ZMO1581 – Antibiotic biosynthesis monooxygenase, Zymomonas mobilis

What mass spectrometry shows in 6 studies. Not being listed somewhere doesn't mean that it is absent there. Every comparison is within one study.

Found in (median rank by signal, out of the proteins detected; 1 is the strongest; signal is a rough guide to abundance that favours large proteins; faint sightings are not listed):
  cultured cells [no. 440 of 1600 (4 studies, 440 to 800)]

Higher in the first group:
  xylose-utilizing Zymomonas mobilis 2032 cells fermenting synthetic hydrolysate | lignocellulose-derived inhibitors vs none, late-glucose phase | 1.5x (n=3)
  Zymomonas mobilis ZM4 cells grown in rich medium with glucose | aerobic vs anaerobic growth, rich medium, stationary phase | 1.7x (n=3)
  Zymomonas mobilis ZM4 cultures grown anaerobically | 25% hydrolysate vs minimal medium | 3.8x (n=3)
  Zymomonas mobilis ZM4 cultures grown anaerobically | 50% hydrolysate vs minimal medium | 5.9x (n=3)
  Zymomonas mobilis ZM4 cultures grown anaerobically | 100% hydrolysate vs minimal medium | 8.2x (n=3)
  Zymomonas mobilis ZM4 cultures grown anaerobically | 0.1 M isobutanol vs untreated minimal medium | 2.5x (n=4)
  Zymomonas mobilis ZM4 cultures grown anaerobically | 0.15 M isobutanol vs untreated minimal medium | 7.3x (n=4)

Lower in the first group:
  anaerobic minimal-medium cultures of Zymomonas mobilis ZM4 grown on glucose | ammonium-limited shift to N2 fixation (2 h) vs ammonium-replete control at 2 h | 4.9x (n=2)